Protein content of vehicle-treated primary human intrahepatic cholangiocytes in culture (1 to 233 of 7478)

Cholangiocytes are the epithelial cells that line the bile ducts. These commercially sourced primary human intrahepatic cholangiocytes were grown on collagen and treated with DMSO vehicle for 18 hours. They served as the untreated reference in a study of a degrader compound that injures bile ducts. Proteins were measured by label-free data-independent acquisition.

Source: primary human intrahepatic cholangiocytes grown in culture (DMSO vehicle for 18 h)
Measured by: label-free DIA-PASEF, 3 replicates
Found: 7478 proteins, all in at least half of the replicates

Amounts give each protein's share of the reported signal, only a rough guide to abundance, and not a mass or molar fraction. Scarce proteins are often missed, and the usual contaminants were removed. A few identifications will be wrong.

Actin, cytoplasmic 1 (ACTB) [P60709] — 17000 ppm
Vimentin (VIM) [P08670] — 8600 ppm
Annexin A2 (ANXA2) [P07355] — 8200 ppm
Glyceraldehyde-3-phosphate dehydrogenase (GAPDH) [P04406] — 8100 ppm
Annexin A5 (ANXA5) [P08758] — 7300 ppm
Tubulin alpha-1A chain (TUBA1A) [Q71U36] — 7200 ppm
Heat shock protein HSP 90-alpha (HSP90AA1) [P07900] — 6800 ppm
Elongation factor 1-alpha 1 (EEF1A1) [P68104] — 6700 ppm
Peptidyl-prolyl cis-trans isomerase A (PPIA) [P62937] — 6300 ppm
Profilin-1 (PFN1) [P07737] — 6000 ppm
Keratin, type I cytoskeletal 18 (KRT18) [P05783] — 5800 ppm
Tubulin beta-4B chain (TUBB4B) [P68371] — 5400 ppm
Heat shock protein HSP 90-beta (HSP90AB1) [P08238] — 5200 ppm
Pyruvate kinase PKM (PKM) [P14618] — 5200 ppm
Tubulin beta chain (TUBB) [P07437] — 4900 ppm
L-lactate dehydrogenase A chain (LDHA) [P00338] — 4900 ppm
Histone H2A type 1-B/E (H2AC4/H2AC11/H2AC7/…) [P04908] — 4800 ppm
Protein disulfide-isomerase (P4HB) [P07237] — 4400 ppm
Peroxiredoxin-6 (PRDX6) [P30041] — 4400 ppm
Thioredoxin (TXN) [P10599] — 4400 ppm
Heat shock 70 kDa protein 1A (HSPA1A/HSPA1B) [P0DMV8] — 4300 ppm
Alpha-enolase (ENO1) [P06733] — 4300 ppm
Protein disulfide-isomerase A3 (PDIA3) [P30101] — 4200 ppm
Heat shock cognate 71 kDa protein (HSPA8) [P11142] — 4100 ppm
Alpha-actinin-4 (ACTN4) [O43707] — 4100 ppm
Keratin, type II cytoskeletal 8 (KRT8) [P05787] — 3900 ppm
Endoplasmic reticulum chaperone BiP (HSPA5) [P11021] — 3900 ppm
Fructose-bisphosphate aldolase A (ALDOA) [P04075] — 3600 ppm
Radixin (RDX) [P35241] — 3600 ppm
Ubiquitin-ribosomal protein eS31 fusion protein (RPS27A) [P62979] — 3600 ppm
Calreticulin (CALR) [P27797] — 3500 ppm
Annexin A1 (ANXA1) [P04083] — 3400 ppm
Filamin-A (FLNA) [P21333] — 3400 ppm
Galectin-1 (LGALS1) [P09382] — 3400 ppm
Endoplasmin (HSP90B1) [P14625] — 3300 ppm
Myosin light polypeptide 6 (MYL6) [P60660] — 3300 ppm
Small ribosomal subunit protein eS25 (RPS25) [P62851] — 3200 ppm
Heat shock protein beta-1 (HSPB1) [P04792] — 3100 ppm
Peroxiredoxin-1 (PRDX1) [Q06830] — 3100 ppm
Macrophage migration inhibitory factor (MIF) [P14174] — 3100 ppm
Triosephosphate isomerase (TPI1) [P60174] — 3100 ppm
Protein-glutamine gamma-glutamyltransferase 2 (TGM2) [P21980] — 3000 ppm
14-3-3 protein beta/alpha (YWHAB) [P31946] — 3000 ppm
Malate dehydrogenase, mitochondrial (MDH2) [P40926] — 2900 ppm
Tubulin beta-2A chain (TUBB2A) [Q13885] — 2800 ppm
Large ribosomal subunit protein uL4 (RPL4) [P36578] — 2800 ppm
Reticulon-4 (RTN4) [Q9NQC3] — 2700 ppm
L-lactate dehydrogenase B chain (LDHB) [P07195] — 2700 ppm
Transgelin-2 (TAGLN2) [P37802] — 2700 ppm
Small ribosomal subunit protein eS19 (RPS19) [P39019] — 2700 ppm
Histone H4 (H4C1) [P62805] — 2700 ppm
Phosphoglycerate kinase 1 (PGK1) [P00558] — 2500 ppm
Large ribosomal subunit protein uL15 (RPL27A) [P46776] — 2500 ppm
ADP/ATP translocase 2 (SLC25A5) [P05141] — 2500 ppm
Large ribosomal subunit protein P2 (RPLP2) [P05387] — 2500 ppm
Protein disulfide-isomerase A6 (PDIA6) [Q15084] — 2500 ppm
Leucine-rich repeat-containing protein 59 (LRRC59) [Q96AG4] — 2500 ppm
Transgelin (TAGLN) [Q01995] — 2500 ppm
Transitional endoplasmic reticulum ATPase (VCP) [P55072] — 2400 ppm
Tubulin alpha-4A chain (TUBA4A) [P68366] — 2400 ppm
Elongation factor 2 (EEF2) [P13639] — 2400 ppm
14-3-3 protein zeta/delta (YWHAZ) [P63104] — 2400 ppm
Peptidyl-prolyl cis-trans isomerase B (PPIB) [P23284] — 2400 ppm
Serpin H1 (SERPINH1) [P50454] — 2300 ppm
Small ribosomal subunit protein uS11 (RPS14) [P62263] — 2300 ppm
Clathrin heavy chain 1 (CLTC) [Q00610] — 2300 ppm
Small ribosomal subunit protein uS13 (RPS18) [P62269] — 2300 ppm
Myosin regulatory light chain 12A (MYL12A) [P19105] — 2300 ppm
Plectin (PLEC) [Q15149] — 2200 ppm
Large ribosomal subunit protein uL10 (RPLP0) [P05388] — 2200 ppm
Cofilin-2 (CFL2) [Q9Y281] — 2200 ppm
ATP synthase F(1) complex subunit beta, mitochondrial (ATP5F1B) [P06576] — 2200 ppm
Small ribosomal subunit protein eS8 (RPS8) [P62241] — 2200 ppm
Neuroblast differentiation-associated protein AHNAK (AHNAK) [Q09666] — 2200 ppm
Thioredoxin-dependent peroxide reductase, mitochondrial (PRDX3) [P30048] — 2100 ppm
Protein S100-A11 (S100A11) [P31949] — 2000 ppm
Cytoskeleton-associated protein 4 (CKAP4) [Q07065] — 2000 ppm
Nucleolin (NCL) [P19338] — 2000 ppm
Cofilin-1 (CFL1) [P23528] — 2000 ppm
Chloride intracellular channel protein 1 (CLIC1) [O00299] — 2000 ppm
60 kDa heat shock protein, mitochondrial (HSPD1) [P10809] — 1900 ppm
Heterogeneous nuclear ribonucleoprotein A1 (HNRNPA1) [P09651] — 1900 ppm
Heterogeneous nuclear ribonucleoprotein K (HNRNPK) [P61978] — 1900 ppm
Histone H1.2 (H1-2) [P16403] — 1900 ppm
GTP-binding nuclear protein Ran (RAN) [P62826] — 1800 ppm
Large ribosomal subunit protein uL30 (RPL7) [P18124] — 1800 ppm
ATP synthase F(1) complex subunit alpha, mitochondrial (ATP5F1A) [P25705] — 1800 ppm
Filamin-B (FLNB) [O75369] — 1800 ppm
Small ribosomal subunit protein uS3 (RPS3) [P23396] — 1800 ppm
Large ribosomal subunit protein eL18 (RPL18) [Q07020] — 1800 ppm
Non-selective voltage-gated ion channel VDAC1 (VDAC1) [P21796] — 1800 ppm
Poly(rC)-binding protein 2 (PCBP2) [Q15366] — 1800 ppm
Poly(rC)-binding protein 1 (PCBP1) [Q15365] — 1800 ppm
Stress-70 protein, mitochondrial (HSPA9) [P38646] — 1700 ppm
WD repeat-containing protein 1 (WDR1) [O75083] — 1700 ppm
Heterogeneous nuclear ribonucleoproteins A2/B1 (HNRNPA2B1) [P22626] — 1700 ppm
Small ribosomal subunit protein uS4 (RPS9) [P46781] — 1700 ppm
Histone H2B type 1-K (H2BC12/H2BC12L/H2BC5/…) [O60814] — 1700 ppm
Heterogeneous nuclear ribonucleoprotein D0 (HNRNPD) [Q14103] — 1700 ppm
Calumenin (CALU) [O43852] — 1700 ppm
Prelamin-A/C (LMNA) [P02545] — 1700 ppm
Large ribosomal subunit protein eL6 (RPL6) [Q02878] — 1700 ppm
Annexin A6 (ANXA6) [P08133] — 1700 ppm
Calnexin (CANX) [P27824] — 1600 ppm
Elongation factor 1-delta (EEF1D) [P29692] — 1600 ppm
Large ribosomal subunit protein eL14 (RPL14) [P50914] — 1600 ppm
Small ribosomal subunit protein uS15 (RPS13) [P62277] — 1600 ppm
Small ribosomal subunit protein uS2 (RPSA) [P08865] — 1600 ppm
Ubiquitin carboxyl-terminal hydrolase isozyme L1 (UCHL1) [P09936] — 1600 ppm
Small ribosomal subunit protein eS28 (RPS28) [P62857] — 1600 ppm
Large ribosomal subunit protein uL23 (RPL23A) [P62750] — 1600 ppm
Heterogeneous nuclear ribonucleoproteins C1/C2 (HNRNPC) [P07910] — 1600 ppm
Ubiquitin-like modifier-activating enzyme 1 (UBA1) [P22314] — 1600 ppm
Tropomyosin beta chain (TPM2) [P07951] — 1600 ppm
Adenylyl cyclase-associated protein 1 (CAP1) [Q01518] — 1600 ppm
Nucleoside diphosphate kinase B (NME2) [P22392] — 1600 ppm
14-3-3 protein epsilon (YWHAE) [P62258] — 1500 ppm
Large ribosomal subunit protein eL15 (RPL15) [P61313] — 1500 ppm
Nicotinamide phosphoribosyltransferase (NAMPT) [P43490] — 1500 ppm
Proteasome activator complex subunit 1 (PSME1) [Q06323] — 1500 ppm
Transketolase (TKT) [P29401] — 1500 ppm
Large ribosomal subunit protein eL13 (RPL13) [P26373] — 1500 ppm
Phosphoglycerate mutase 1 (PGAM1) [P18669] — 1500 ppm
Fatty acid synthase (FASN) [P49327] — 1500 ppm
Small ribosomal subunit protein eS6 (RPS6) [P62753] — 1500 ppm
Large ribosomal subunit protein eL8 (RPL7A) [P62424] — 1500 ppm
Small ribosomal subunit protein RACK1 (RACK1) [P63244] — 1400 ppm
Major vault protein (MVP) [Q14764] — 1400 ppm
Protein S100-A6 (S100A6) [P06703] — 1400 ppm
Glutathione S-transferase P (GSTP1) [P09211] — 1400 ppm
Glutathione S-transferase omega-1 (GSTO1) [P78417] — 1400 ppm
Lysosome-associated membrane glycoprotein 2 (LAMP2) [P13473] — 1400 ppm
Peptidyl-prolyl cis-trans isomerase FKBP10 (FKBP10) [Q96AY3] — 1300 ppm
Nicotinamide N-methyltransferase (NNMT) [P40261] — 1300 ppm
Talin-1 (TLN1) [Q9Y490] — 1300 ppm
T-complex protein 1 subunit theta (CCT8) [P50990] — 1300 ppm
Superoxide dismutase [Mn], mitochondrial (SOD2) [P04179] — 1300 ppm
Tropomyosin alpha-4 chain (TPM4) [P67936] — 1300 ppm
Myosin-9 (MYH9) [P35579] — 1300 ppm
Vinculin (VCL) [P18206] — 1300 ppm
Ribosomal protein eS27-like (RPS27L) [Q71UM5] — 1300 ppm
Filamin-C (FLNC) [Q14315] — 1300 ppm
Large ribosomal subunit protein eL31 (RPL31) [P62899] — 1300 ppm
Calmodulin-1 (CALM1/CALM2/CALM3) [P0DP23] — 1300 ppm
Ribosomal protein uL24-like (RPL26L1) [Q9UNX3] — 1200 ppm
Histone H1.5 (H1-5) [P16401] — 1200 ppm
PDZ and LIM domain protein 1 (PDLIM1) [O00151] — 1200 ppm
Elongation factor 1-beta (EEF1B2) [P24534] — 1200 ppm
Ras-related protein Rab-7a (RAB7A) [P51149] — 1200 ppm
Procollagen-lysine,2-oxoglutarate 5-dioxygenase 2 (PLOD2) [O00469] — 1200 ppm
Large ribosomal subunit protein uL11 (RPL12) [P30050] — 1200 ppm
Destrin (DSTN) [P60981] — 1200 ppm
Large ribosomal subunit protein eL22 (RPL22) [P35268] — 1200 ppm
Metallothionein-1X (MT1X) [P80297] — 1200 ppm
Complement component 1 Q subcomponent-binding protein, mitochondrial (C1QBP) [Q07021] — 1200 ppm
SH3 domain-binding glutamic acid-rich-like protein 3 (SH3BGRL3) [Q9H299] — 1200 ppm
Small ribosomal subunit protein eS4, X isoform (RPS4X) [P62701] — 1200 ppm
F-actin-capping protein subunit alpha-2 (CAPZA2) [P47755] — 1200 ppm
Chloride intracellular channel protein 4 (CLIC4) [Q9Y696] — 1200 ppm
Large ribosomal subunit protein uL5 (RPL11) [P62913] — 1200 ppm
Putative endoplasmin-like protein (HSP90B2P) [Q58FF3] — 1100 ppm
116 kDa U5 small nuclear ribonucleoprotein component (EFTUD2) [Q15029] — 1100 ppm
Heterogeneous nuclear ribonucleoprotein H (HNRNPH1) [P31943] — 1100 ppm
HLA class I histocompatibility antigen, A alpha chain (HLA-A) [P04439] — 1100 ppm
Cathepsin B (CTSB) [P07858] — 1100 ppm
Ras-related protein Rab-35 (RAB35) [Q15286] — 1100 ppm
Eukaryotic initiation factor 4A-I (EIF4A1) [P60842] — 1100 ppm
T-complex protein 1 subunit gamma (CCT3) [P49368] — 1100 ppm
Calponin-3 (CNN3) [Q15417] — 1100 ppm
Reticulocalbin-1 (RCN1) [Q15293] — 1100 ppm
Dihydropyrimidinase-related protein 2 (DPYSL2) [Q16555] — 1100 ppm
Tubulin beta-6 chain (TUBB6) [Q9BUF5] — 1100 ppm
Rab GDP dissociation inhibitor beta (GDI2) [P50395] — 1100 ppm
Basigin (BSG) [P35613] — 1100 ppm
10 kDa heat shock protein, mitochondrial (HSPE1) [P61604] — 1100 ppm
Large ribosomal subunit protein uL22 (RPL17) [P18621] — 1100 ppm
Cysteine and glycine-rich protein 1 (CSRP1) [P21291] — 1100 ppm
Small ribosomal subunit protein uS5 (RPS2) [P15880] — 1100 ppm
Beta-enolase (ENO3) [P13929] — 1100 ppm
Integrin beta-1 (ITGB1) [P05556] — 1000 ppm
Adenosylhomocysteinase (AHCY) [P23526] — 1000 ppm
Elongation factor 1-gamma (EEF1G) [P26641] — 1000 ppm
Large ribosomal subunit protein uL3 (RPL3) [P39023] — 1000 ppm
Large ribosomal subunit protein eL27 (RPL27) [P61353] — 1000 ppm
Thioredoxin reductase 1, cytoplasmic (TXNRD1) [Q16881] — 1000 ppm
Transaldolase (TALDO1) [P37837] — 1000 ppm
Non-selective voltage-gated ion channel VDAC2 (VDAC2) [P45880] — 1000 ppm
14-3-3 protein theta (YWHAQ) [P27348] — 1000 ppm
Rho-related GTP-binding protein RhoC (RHOC) [P08134] — 1000 ppm
Nucleophosmin (NPM1) [P06748] — 990 ppm
Large ribosomal subunit protein eL19 (RPL19) [P84098] — 990 ppm
Alpha-actinin-1 (ACTN1) [P12814] — 970 ppm
T-complex protein 1 subunit alpha (TCP1) [P17987] — 970 ppm
Protein disulfide-isomerase A4 (PDIA4) [P13667] — 970 ppm
Adenine phosphoribosyltransferase (APRT) [P07741] — 950 ppm
Reticulocalbin-3 (RCN3) [Q96D15] — 940 ppm
Staphylococcal nuclease domain-containing protein 1 (SND1) [Q7KZF4] — 930 ppm
Prohibitin 1 (PHB1) [P35232] — 930 ppm
Peptidyl-prolyl cis-trans isomerase FKBP1A (FKBP1A) [P62942] — 930 ppm
Stress-induced-phosphoprotein 1 (STIP1) [P31948] — 930 ppm
ATP-citrate synthase (ACLY) [P53396] — 920 ppm
Probable ATP-dependent RNA helicase DDX17 (DDX17) [Q92841] — 910 ppm
Actin-related protein 3 (ACTR3) [P61158] — 910 ppm
Spermidine synthase (SRM) [P19623] — 910 ppm
Lateral signaling target protein 2 homolog (ZFYVE28) [Q9HCC9] — 900 ppm
Heterogeneous nuclear ribonucleoprotein M (HNRNPM) [P52272] — 900 ppm
Brain acid soluble protein 1 (BASP1) [P80723] — 890 ppm
Solute carrier family 25 member 3 (SLC25A3) [Q00325] — 890 ppm
Activated RNA polymerase II transcriptional coactivator p15 (SUB1) [P53999] — 880 ppm
Guanine nucleotide-binding protein G(I)/G(S)/G(O) subunit gamma-12 (GNG12) [Q9UBI6] — 880 ppm
Ras-related protein Rab-1A (RAB1A) [P62820] — 880 ppm
X-ray repair cross-complementing protein 6 (XRCC6) [P12956] — 880 ppm
Y-box-binding protein 1 (YBX1) [P67809] — 880 ppm
Sarcoplasmic/endoplasmic reticulum calcium ATPase 2 (ATP2A2) [P16615] — 870 ppm
Elongation factor Tu, mitochondrial (TUFM) [P49411] — 870 ppm
X-ray repair cross-complementing protein 5 (XRCC5) [P13010] — 870 ppm
Vesicle-associated membrane protein-associated protein A (VAPA) [Q9P0L0] — 870 ppm
14-3-3 protein gamma (YWHAG) [P61981] — 860 ppm
Ezrin (EZR) [P15311] — 850 ppm
Perilipin-3 (PLIN3) [O60664] — 850 ppm
Thioredoxin domain-containing protein 5 (TXNDC5) [Q8NBS9] — 840 ppm
Heterogeneous nuclear ribonucleoprotein Q (SYNCRIP) [O60506] — 840 ppm
Small ribosomal subunit protein eS12 (RPS12) [P25398] — 840 ppm
Malate dehydrogenase, cytoplasmic (MDH1) [P40925] — 840 ppm
Large ribosomal subunit protein eL36 (RPL36) [Q9Y3U8] — 830 ppm
Tropomyosin alpha-3 chain (TPM3) [P06753] — 820 ppm
Dolichyl-diphosphooligosaccharide--protein glycosyltransferase subunit 1 (RPN1) [P04843] — 820 ppm
Hypoxia up-regulated protein 1 (HYOU1) [Q9Y4L1] — 810 ppm
Small ribosomal subunit protein uS17 (RPS11) [P62280] — 810 ppm
Ubiquitin-conjugating enzyme E2 variant 1 (UBE2V1) [Q13404] — 810 ppm
T-complex protein 1 subunit beta (CCT2) [P78371] — 810 ppm
Caldesmon (CALD1) [Q05682] — 800 ppm
Thymosin beta-4 (TMSB4X) [P62328] — 790 ppm

Cytoskeletal and glycolytic proteins lead the list, as expected for cultured cells. Vimentin ranks near the top alongside the simple-epithelial keratins KRT8 and KRT18, a mix typical of epithelial cells adapted to two-dimensional culture. Values are each protein's share of total signal, not absolute amounts, and the replicates are technical repeats from a single commercial cell lot.